## ube2f (NEDD8-conjugating enzyme UBE2F), Danio rerio [Q6NY82]

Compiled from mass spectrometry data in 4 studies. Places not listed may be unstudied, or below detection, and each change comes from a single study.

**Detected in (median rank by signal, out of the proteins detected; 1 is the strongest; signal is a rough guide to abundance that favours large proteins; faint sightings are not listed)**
* ventricle	no. 3400 of 5000 (1 study)
* PAC2 cells	no. 4200 of 6400 (1 study)
* larval trunk	no. 4600 of 6800 (1 study)
* embryo	no. 5000 of 7700 (1 study)

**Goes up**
* zebrafish PAC2 embryonic cell line cultured cells; day 14 (stationary phase) vs day 8 (exponential phase): 1.5-fold (n=4)